== Whole-cell proteome of wild-type mouse R1 embryonic stem cells (1 to 313 of 5335) ==

Whole-cell lysates of wild-type mouse R1 embryonic stem cells were digested and labelled with stable-isotope dimethyl tags. The cells were grown in serum with LIF plus MEK and GSK3 inhibitors. The peptides were fractionated by strong anion exchange and analysed by mass spectrometry, with the labels swapped between the two biological replicates.

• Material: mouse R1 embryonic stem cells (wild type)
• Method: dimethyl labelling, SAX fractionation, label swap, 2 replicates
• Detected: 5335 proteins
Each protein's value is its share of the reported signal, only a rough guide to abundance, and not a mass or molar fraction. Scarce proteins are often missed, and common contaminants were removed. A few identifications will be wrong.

1. Heat shock protein HSP 90-beta (Hsp90ab1) | 3.3%
2. Heat shock cognate 71 kDa protein (Hspa8) | 2%
3. Prothymosin alpha (Ptma) | 1.5%
4. Tubulin alpha-1C chain (Tuba1c) | 1.5%
5. Alpha-enolase (Eno1) | 1.2%
6. Elongation factor 1-alpha 1 (Eef1a1) | 1.1%
7. Pyruvate kinase PKM (Pkm) | 1.1%
8. Elongation factor 2 (Eef2) | 1%
9. Heat shock protein HSP 90-alpha (Hsp90aa1) | 1%
10. Actin, cytoplasmic 2 (Actg1) | 0.9%
11. Glyceraldehyde-3-phosphate dehydrogenase (Gapdh) | 0.67%
12. Tubulin beta-4B chain (Tubb4b) | 0.64%
13. Nucleolin (Ncl) | 0.63%
14. Peptidyl-prolyl cis-trans isomerase A (Ppia) | 0.62%
15. Eukaryotic initiation factor 4A-I (Eif4a1) | 0.62%
16. Heat shock 70 kDa protein 4 (Hspa4) | 0.53%
17. Peroxiredoxin-1 (Prdx1) | 0.53%
18. ATP synthase F(1) complex catalytic subunit beta, mitochondrial (Atp5f1b) | 0.52%
19. L-lactate dehydrogenase A chain (Ldha) | 0.5%
20. Small ribosomal subunit protein eS8 (Rps8) | 0.46%
21. Tubulin beta-5 chain (Tubb5) | 0.45%
22. 14-3-3 protein epsilon (Ywhae) | 0.44%
23. T-complex protein 1 subunit theta (Cct8) | 0.42%
24. Small ribosomal subunit protein RACK1 (Rack1) | 0.41%
25. T-complex protein 1 subunit epsilon (Cct5) | 0.4%
26. Transcription intermediary factor 1-beta (Trim28) | 0.39%
27. 60 kDa heat shock protein, mitochondrial (Hspd1) | 0.38%
28. Transitional endoplasmic reticulum ATPase (Vcp) | 0.37%
29. Asparagine synthetase [glutamine-hydrolyzing] (Asns) | 0.37%
30. Small ribosomal subunit protein uS3 (Rps3) | 0.36%
31. Phosphoglycerate kinase 1 (Pgk1) | 0.36%
32. Transketolase (Tkt) | 0.35%
33. Large ribosomal subunit protein uL4 (Rpl4) | 0.34%
34. T-complex protein 1 subunit gamma (Cct3) | 0.34%
35. Cofilin-1 (Cfl1) | 0.32%
36. Adenosylhomocysteinase (Ahcy) | 0.31%
37. Phosphoglycerate mutase 1 (Pgam1) | 0.31%
38. Endoplasmin (Hsp90b1) | 0.31%
39. Small ribosomal subunit protein uS4 (Rps9) | 0.3%
40. Large ribosomal subunit protein P2 (Rplp2) | 0.3%
41. Endoplasmic reticulum chaperone BiP (Hspa5) | 0.29%
42. Peptidyl-prolyl cis-trans isomerase FKBP4 (Fkbp4) | 0.29%
43. Calreticulin (Calr) | 0.28%
44. Nuclear autoantigenic sperm protein (Nasp) | 0.28%
45. Clathrin heavy chain 1 (Cltc) | 0.28%
46. Elongation factor 1-gamma (Eef1g) | 0.28%
47. Stress-70 protein, mitochondrial (Hspa9) | 0.28%
48. Fructose-bisphosphate aldolase A (Aldoa) | 0.28%
49. 14-3-3 protein zeta/delta (Ywhaz) | 0.27%
50. Protein disulfide-isomerase A3 (Pdia3) | 0.27%
51. Fatty acid synthase (Fasn) | 0.27%
52. Stress-induced-phosphoprotein 1 (Stip1) | 0.26%
53. Polyadenylate-binding protein 1 (Pabpc1) | 0.26%
54. T-complex protein 1 subunit beta (Cct2) | 0.26%
55. GTP-binding nuclear protein Ran (Ran) | 0.25%
56. Poly(rC)-binding protein 1 (Pcbp1) | 0.25%
57. High mobility group protein B2 (Hmgb2) | 0.25%
58. T-complex protein 1 subunit zeta (Cct6a) | 0.25%
59. Small ribosomal subunit protein eS6 (Rps6) | 0.25%
60. A-kinase anchor protein 12 (Akap12) | 0.24%
61. Cytoplasmic dynein 1 heavy chain 1 (Dync1h1) | 0.24%
62. Large ribosomal subunit protein uL23 (Rpl23a) | 0.24%
63. Ubiquitin-like modifier-activating enzyme 1 (Uba1) | 0.24%
64. Inosine-5'-monophosphate dehydrogenase 2 (Impdh2) | 0.24%
65. ATP synthase F(1) complex subunit alpha, mitochondrial (Atp5f1a) | 0.23%
66. Large ribosomal subunit protein eL24 (Rpl24) | 0.22%
67. T-complex protein 1 subunit delta (Cct4) | 0.22%
68. Protein disulfide-isomerase (P4hb) | 0.22%
69. Rab GDP dissociation inhibitor beta (Gdi2) | 0.22%
70. Alanine--tRNA ligase, cytoplasmic (Aars1) | 0.21%
71. Calnexin (Canx) | 0.21%
72. Creatine kinase B-type (Ckb) | 0.21%
73. Protein SET (Set) | 0.21%
74. Alpha-actinin-4 (Actn4) | 0.21%
75. ADP/ATP translocase 2 (Slc25a5) | 0.21%
76. ATP-dependent RNA helicase DDX39A (Ddx39a) | 0.21%
77. Myosin-9 (Myh9) | 0.21%
78. Probable ATP-dependent RNA helicase DDX5 (Ddx5) | 0.21%
79. Large ribosomal subunit protein uL10 (Rplp0) | 0.2%
80. Proliferating cell nuclear antigen (Pcna) | 0.2%
81. Importin-5 (Ipo5) | 0.2%
82. Small ribosomal subunit protein eS4 (Rps4x) | 0.2%
83. Large ribosomal subunit protein uL18 (Rpl5) | 0.2%
84. Ribosomal protein (Rpl10a) | 0.2%
85. Bifunctional glutamate/proline--tRNA ligase (Eprs1) | 0.2%
86. Small ribosomal subunit protein uS5 (Rps2) | 0.2%
87. Lysine--tRNA ligase (Kars1) | 0.2%
88. High mobility group protein B1 (Hmgb1) | 0.2%
89. T-complex protein 1 subunit eta (Cct7) | 0.19%
90. DNA mismatch repair protein Msh6 (Msh6) | 0.19%
91. T-complex protein 1 subunit alpha (Tcp1) | 0.19%
92. DNA damage-binding protein 1 (Ddb1) | 0.19%
93. SERPINE1 mRNA-binding protein 1 (Serbp1) | 0.19%
94. Cytosol aminopeptidase (Lap3) | 0.19%
95. Large ribosomal subunit protein uL5 (Rpl11) | 0.19%
96. Nucleoside diphosphate kinase B (Nme2) | 0.19%
97. Eukaryotic translation initiation factor 5A-1 (Eif5a) | 0.18%
98. Hexokinase-2 (Hk2) | 0.18%
99. DNA replication licensing factor MCM2 (Mcm2) | 0.18%
100. Proliferation-associated protein 2G4 (Pa2g4) | 0.18%
101. Protein disulfide-isomerase A4 (Pdia4) | 0.18%
102. DNA replication licensing factor MCM5 (Mcm5) | 0.17%
103. Peptidyl-prolyl cis-trans isomerase FKBP3 (Fkbp3) | 0.17%
104. Bifunctional purine biosynthesis protein ATIC (Atic) | 0.17%
105. DNA replication licensing factor MCM4 (Mcm4) | 0.17%
106. Small ribosomal subunit protein eS1 (Rps3a) | 0.17%
107. DNA replication licensing factor MCM3 (Mcm3) | 0.17%
108. 26S proteasome non-ATPase regulatory subunit 13 (Psmd13) | 0.17%
109. C-1-tetrahydrofolate synthase, cytoplasmic (Mthfd1) | 0.17%
110. Poly [ADP-ribose] polymerase 1 (Parp1) | 0.16%
111. Small ribosomal subunit protein eS19 (Rps19) | 0.16%
112. Lamin-B1 (Lmnb1) | 0.16%
113. Nascent polypeptide-associated complex subunit alpha (Naca) | 0.16%
114. Bifunctional phosphoribosylaminoimidazole carboxylase/phosphoribosylaminoimidazole succinocarboxamide synthetase (Paics) | 0.16%
115. Trifunctional purine biosynthetic protein adenosine-3 (Gart) | 0.16%
116. 26S proteasome non-ATPase regulatory subunit 2 (Psmd2) | 0.16%
117. Calcyclin-binding protein (Cacybp) | 0.16%
118. Small ribosomal subunit protein uS2 (Rpsa) | 0.16%
119. Myb-binding protein 1A (Mybbp1a) | 0.16%
120. Cullin-associated NEDD8-dissociated protein 1 (Cand1) | 0.16%
121. Malate dehydrogenase, mitochondrial (Mdh2) | 0.16%
122. DNA replication licensing factor MCM6 (Mcm6) | 0.16%
123. Exportin-1 (Xpo1) | 0.15%
124. Small ribosomal subunit protein eS25 (Rps25) | 0.15%
125. Large ribosomal subunit protein eL27 (Rpl27) | 0.15%
126. Inorganic pyrophosphatase (Ppa1) | 0.15%
127. Small ribosomal subunit protein uS9 (Rps16) | 0.15%
128. Eukaryotic translation initiation factor 3 subunit A (Eif3a) | 0.15%
129. 14-3-3 protein theta (Ywhaq) | 0.15%
130. Serine hydroxymethyltransferase, cytosolic (Shmt1) | 0.15%
131. DNA replication licensing factor MCM7 (Mcm7) | 0.15%
132. Glucose-6-phosphate isomerase (Gpi) | 0.15%
133. Multifunctional protein CAD (Cad) | 0.15%
134. Small ribosomal subunit protein uS17 (Rps11) | 0.15%
135. Peptidyl-prolyl cis-trans isomerase D (Ppid) | 0.14%
136. 26S proteasome non-ATPase regulatory subunit 11 (Psmd11) | 0.14%
137. Transaldolase (Taldo1) | 0.14%
138. Nuclear migration protein nudC (Nudc) | 0.14%
139. Large ribosomal subunit protein eL15 (Rpl15) | 0.14%
140. Large ribosomal subunit protein uL14 (Rpl23) | 0.14%
141. Ubiquitin-like FUBI-ribosomal protein eS30 fusion protein (Fau) | 0.14%
142. Nucleosome assembly protein 1-like 4 (Nap1l4) | 0.14%
143. Importin subunit beta-1 (Kpnb1) | 0.14%
144. Large ribosomal subunit protein eL30 (Rpl30) | 0.14%
145. Large ribosomal subunit protein eL8 (Rpl7a) | 0.14%
146. Nucleosome assembly protein 1-like 1 (Nap1l1) | 0.14%
147. Translationally-controlled tumor protein (Tpt1) | 0.14%
148. Aldo-keto reductase family 1 member B1 (Akr1b1) | 0.14%
149. Heterogeneous nuclear ribonucleoprotein F (Hnrnpf) | 0.14%
150. Spectrin alpha chain, non-erythrocytic 1 (Sptan1) | 0.14%
151. Nucleoprotein TPR (Tpr) | 0.14%
152. Eukaryotic translation initiation factor 4 gamma 1 (Eif4g1) | 0.14%
153. Large ribosomal subunit protein eL18 (Rpl18) | 0.14%
154. Nucleophosmin (Npm1) | 0.13%
155. DNA mismatch repair protein Msh2 (Msh2) | 0.13%
156. Heterogeneous nuclear ribonucleoprotein K (Hnrnpk) | 0.13%
157. Spectrin beta chain, non-erythrocytic 1 (Sptbn1) | 0.13%
158. Hsc70-interacting protein (St13) | 0.13%
159. Protein arginine N-methyltransferase 1 (Prmt1) | 0.13%
160. Peroxiredoxin-2 (Prdx2) | 0.13%
161. E3 ubiquitin-protein ligase NEDD4 (Nedd4) | 0.13%
162. Heterogeneous nuclear ribonucleoproteins A2/B1 (Hnrnpa2b1) | 0.13%
163. Large ribosomal subunit protein eL6 (Rpl6) | 0.13%
164. Exportin-2 (Cse1l) | 0.13%
165. DNA ligase 1 (Lig1) | 0.12%
166. Ras GTPase-activating-like protein IQGAP1 (Iqgap1) | 0.12%
167. Large ribosomal subunit protein eL14 (Rpl14) | 0.12%
168. Thioredoxin (Txn) | 0.12%
169. Sarcoplasmic/endoplasmic reticulum calcium ATPase 2 (Atp2a2) | 0.12%
170. U5 small nuclear ribonucleoprotein 200 kDa helicase (Snrnp200) | 0.12%
171. Histone-binding protein RBBP7 (Rbbp7) | 0.12%
172. Ubiquitin-ribosomal protein eS31 fusion protein (Rps27a) | 0.12%
173. Small ribosomal subunit protein uS10 (Rps20) | 0.12%
174. Triosephosphate isomerase (Tpi1) | 0.12%
175. ATP-citrate synthase (Acly) | 0.12%
176. Arginine--tRNA ligase, cytoplasmic (Rars1) | 0.12%
177. Eukaryotic translation initiation factor 3 subunit C (Eif3c) | 0.12%
178. Heterogeneous nuclear ribonucleoprotein A1 (Hnrnpa1) | 0.12%
179. Small ribosomal subunit protein eS12 (Rps12) | 0.12%
180. Heat shock protein 105 kDa (Hsph1) | 0.11%
181. RuvB-like 1 (Ruvbl1) | 0.11%
182. Eukaryotic translation initiation factor 3 subunit B (Eif3b) | 0.11%
183. Eukaryotic translation initiation factor 3 subunit L (Eif3l) | 0.11%
184. Serine-threonine kinase receptor-associated protein (Strap) | 0.11%
185. Staphylococcal nuclease domain-containing protein 1 (Snd1) | 0.11%
186. Leucine-rich PPR motif-containing protein, mitochondrial (Lrpprc) | 0.11%
187. Filamin-A (Flna) | 0.11%
188. 26S proteasome non-ATPase regulatory subunit 12 (Psmd12) | 0.11%
189. Prohibitin 1 (Phb1) | 0.11%
190. Tubulin alpha-1B chain (Tuba1b) | 0.11%
191. Large ribosomal subunit protein eL13 (Rpl13) | 0.11%
192. Tpm3 protein (Tpm3) | 0.11%
193. Serine/threonine-protein phosphatase 2A 65 kDa regulatory subunit A alpha isoform (Ppp2r1a) | 0.11%
194. RuvB-like 2 (Ruvbl2) | 0.11%
195. Large ribosomal subunit protein uL30 (Rpl7) | 0.11%
196. 26S proteasome regulatory subunit 8 (Psmc5) | 0.11%
197. 26S proteasome non-ATPase regulatory subunit 3 (Psmd3) | 0.11%
198. Fascin (Fscn1) | 0.1%
199. Large ribosomal subunit protein eL33 (Rpl35a) | 0.1%
200. Filamin-B (Flnb) | 0.1%
201. Small ribosomal subunit protein uS15 (Rps13) | 0.1%
202. Large ribosomal subunit protein uL6 (Rpl9) | 0.1%
203. Glycine--tRNA ligase (Gars1) | 0.1%
204. Leucine--tRNA ligase, cytoplasmic (Lars1) | 0.1%
205. Pre-mRNA-processing-splicing factor 8 (Prpf8) | 0.1%
206. 14-3-3 protein beta/alpha (Ywhab) | 0.1%
207. Branched-chain-amino-acid aminotransferase, cytosolic (Bcat1) | 0.1%
208. Threonine--tRNA ligase 1, cytoplasmic (Tars1) | 0.1%
209. GMP synthase [glutamine-hydrolyzing] (Gmps) | 0.1%
210. Glutamate dehydrogenase 1, mitochondrial (Glud1) | 0.1%
211. Midasin (Mdn1) | 0.1%
212. 26S proteasome non-ATPase regulatory subunit 1 (Psmd1) | 0.099%
213. Proteasome subunit alpha type-7 (Psma7) | 0.099%
214. Prohibitin-2 (Phb2) | 0.098%
215. Protein RCC2 (Rcc2) | 0.098%
216. Calmodulin (Calm1) | 0.098%
217. Non-selective voltage-gated ion channel VDAC1 (Vdac1) | 0.097%
218. Phosphoserine aminotransferase (Psat1) | 0.096%
219. Eukaryotic peptide chain release factor subunit 1 (Etf1) | 0.095%
220. Profilin-1 (Pfn1) | 0.095%
221. Heterogeneous nuclear ribonucleoprotein U (Hnrnpu) | 0.095%
222. SUMO-activating enzyme subunit 2 (Uba2) | 0.095%
223. Protein SGT1 homolog (Sugt1) | 0.093%
224. Ubiquitin carboxyl-terminal hydrolase 5 (Usp5) | 0.093%
225. L-threonine 3-dehydrogenase, mitochondrial (Tdh) | 0.092%
226. Aconitate hydratase, mitochondrial (Aco2) | 0.091%
227. Acidic leucine-rich nuclear phosphoprotein 32 family member B (Anp32b) | 0.091%
228. Large ribosomal subunit protein uL15 (Rpl27a) | 0.091%
229. Alcohol dehydrogenase class-3 (Adh5) | 0.091%
230. Histone acetyltransferase type B catalytic subunit (Hat1) | 0.091%
231. Catenin alpha-1 (Ctnna1) | 0.09%
232. Eukaryotic translation initiation factor 3 subunit F (Eif3f) | 0.09%
233. Serine hydroxymethyltransferase, mitochondrial (Shmt2) | 0.089%
234. S-adenosylmethionine synthase isoform type-2 (Mat2a) | 0.089%
235. Proteasome subunit alpha type-6 (Psma6) | 0.089%
236. 26S proteasome regulatory subunit 6A (Psmc3) | 0.089%
237. Small ribosomal subunit protein eS7 (Rps7) | 0.089%
238. 26S proteasome regulatory subunit 7 (Psmc2) | 0.088%
239. Heterogeneous nuclear ribonucleoprotein A3 (Hnrnpa3) | 0.087%
240. E3 SUMO-protein ligase RanBP2 (Ranbp2) | 0.087%
241. Ribonucleoside-diphosphate reductase large subunit (Rrm1) | 0.087%
242. Prolyl endopeptidase (Prep) | 0.087%
243. Ataxin-10 (Atxn10) | 0.087%
244. Ras-related protein Rab-7a (Rab7a) | 0.086%
245. Small ribosomal subunit protein uS13 (Rps18) | 0.086%
246. Hsp90 co-chaperone Cdc37 (Cdc37) | 0.086%
247. Heterogeneous nuclear ribonucleoprotein D (Hnrnpd) | 0.085%
248. Aspartate--tRNA ligase, cytoplasmic (Dars1) | 0.085%
249. Aspartate aminotransferase, cytoplasmic (Got1) | 0.085%
250. Elongation factor 1-beta (Eef1b) | 0.084%
251. Ran-specific GTPase-activating protein (Ranbp1) | 0.084%
252. Acidic leucine-rich nuclear phosphoprotein 32 family member A (Anp32a) | 0.083%
253. Proteasome subunit alpha type-5 (Psma5) | 0.082%
254. ATP-binding cassette sub-family F member 2 (Abcf2) | 0.082%
255. 26S proteasome regulatory subunit 6B (Psmc4) | 0.082%
256. Activator of 90 kDa heat shock protein ATPase homolog 1 (Ahsa1) | 0.081%
257. Hypoxanthine-guanine phosphoribosyltransferase (Hprt1) | 0.081%
258. Ubiquitin carboxyl-terminal hydrolase 7 (Usp7) | 0.081%
259. Glutathione S-transferase A4 (Gsta4) | 0.08%
260. Valine--tRNA ligase (Vars1) | 0.08%
261. Isoleucine--tRNA ligase, cytoplasmic (Iars1) | 0.079%
262. Splicing factor, proline- and glutamine-rich (Sfpq) | 0.079%
263. Methionine--tRNA ligase, cytoplasmic (Mars1) | 0.079%
264. Large ribosomal subunit protein uL3 (Rpl3) | 0.079%
265. Protein disulfide-isomerase A6 (Pdia6) | 0.079%
266. Solute carrier family 25 member 3 (Slc25a3) | 0.079%
267. Small ribosomal subunit protein uS7 (Rps5) | 0.078%
268. DNA repair nuclease/redox regulator APEX1 (Apex1) | 0.077%
269. Transferrin receptor protein 1 (Tfrc) | 0.077%
270. Tyrosine--tRNA ligase, cytoplasmic (Yars1) | 0.077%
271. Casein kinase II subunit alpha (Csnk2a1) | 0.077%
272. Tubulin beta-2B chain (Tubb2b) | 0.077%
273. Eukaryotic translation initiation factor 3 subunit I (Eif3i) | 0.076%
274. 6-phosphogluconate dehydrogenase, decarboxylating (Pgd) | 0.076%
275. Large ribosomal subunit protein uL24 (Rpl26) | 0.076%
276. RNA cytosine C(5)-methyltransferase NSUN2 (Nsun2) | 0.076%
277. Elongation factor Tu, mitochondrial (Tufm) | 0.075%
278. Radixin (Rdx) | 0.075%
279. 116 kDa U5 small nuclear ribonucleoprotein component (Eftud2) | 0.075%
280. 10 kDa heat shock protein, mitochondrial (Hspe1) | 0.075%
281. Peroxiredoxin-6 (Prdx6) | 0.075%
282. Serine/threonine-protein phosphatase PP1-beta catalytic subunit (Ppp1cb) | 0.075%
283. Uridine phosphorylase 1 (Upp1) | 0.075%
284. Insulin-like growth factor 2 mRNA-binding protein 1 (Igf2bp1) | 0.075%
285. Heat shock protein beta-1 (Hspb1) | 0.075%
286. Talin-1 (Tln1) | 0.075%
287. Ubiquitin carboxyl-terminal hydrolase 9X (Usp9x) | 0.074%
288. Small ribosomal subunit protein eS27-like (Rps27l) | 0.074%
289. Sodium/potassium-transporting ATPase subunit alpha-1 (Atp1a1) | 0.074%
290. Malate dehydrogenase, cytoplasmic (Mdh1) | 0.073%
291. Microtubule-associated protein 4 (Map4) | 0.073%
292. Coatomer subunit alpha (Copa) | 0.073%
293. ATP-binding cassette sub-family E member 1 (Abce1) | 0.073%
294. Structural maintenance of chromosomes protein 2 (Smc2) | 0.073%
295. Nuclear pore complex protein Nup93 (Nup93) | 0.073%
296. Alpha-actinin-1 (Actn1) | 0.073%
297. 26S proteasome non-ATPase regulatory subunit 6 (Psmd6) | 0.072%
298. V-type proton ATPase catalytic subunit A (Atp6v1a) | 0.071%
299. Eukaryotic translation initiation factor 3 subunit E (Eif3e) | 0.071%
300. SUMO-activating enzyme subunit 1 (Sae1) | 0.071%
301. ATP-dependent 6-phosphofructokinase, platelet type (Pfkp) | 0.071%
302. Dolichyl-diphosphooligosaccharide--protein glycosyltransferase subunit 1 (Rpn1) | 0.07%
303. Chromodomain-helicase-DNA-binding protein 4 (Chd4) | 0.07%
304. Histone H2B type 1-P (Hist1h2bp/H2bc12/H2bc4/…) | 0.07%
305. Poly(rC)-binding protein 2 (Pcbp2) | 0.069%
306. Argininosuccinate synthase (Ass1) | 0.069%
307. Leucine-rich repeat-containing protein 59 (Lrrc59) | 0.069%
308. Serine/threonine-protein phosphatase 2A catalytic subunit alpha isoform (Ppp2ca) | 0.069%
309. Heat shock protein 75 kDa, mitochondrial (Trap1) | 0.068%
310. Tripeptidyl-peptidase 2 (Tpp2) | 0.067%
311. Prostaglandin E synthase 3 (Ptges3) | 0.066%
312. Rho GDP-dissociation inhibitor 1 (Arhgdia) | 0.066%
313. Adenylosuccinate synthetase isozyme 2 (Adss2) | 0.066%

Abundant cytosolic chaperones (HSP90, HSC70, chaperonin subunits), glycolytic enzymes, translation factors, cytoskeletal proteins and ribosomal proteins dominate the list, as expected for a proliferating cell line. Prothymosin alpha and asparagine synthetase also rank high.